CAPNS1 (Calpain small subunit 1) in Equus caballus

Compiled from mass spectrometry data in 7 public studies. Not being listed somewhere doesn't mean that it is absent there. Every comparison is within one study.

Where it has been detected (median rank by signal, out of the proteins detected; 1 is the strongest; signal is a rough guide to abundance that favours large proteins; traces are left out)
  common digital extensor tendon — rank 350 of 3800 (1 study)
  superficial digital flexor tendon — rank 380 of 4600 (1 study)
  deep digital flexor tendon — rank 410 of 3900 (1 study)
  right ventricle — rank 600 of 4600 (1 study)
  myofibroblasts — rank 560 of 3200 (1 study)
  endometrium — rank 460 of 2000 (1 study)
  articular cartilage — rank 600 of 3000 (1 study)
  left atrium — rank 620 of 3100 (3 studies, 590 to 1100)
  right atrium — rank 900 of 3900 (2 studies, 590 to 1200)
  left ventricle — rank 970 of 3600 (2 studies, 700 to 1200)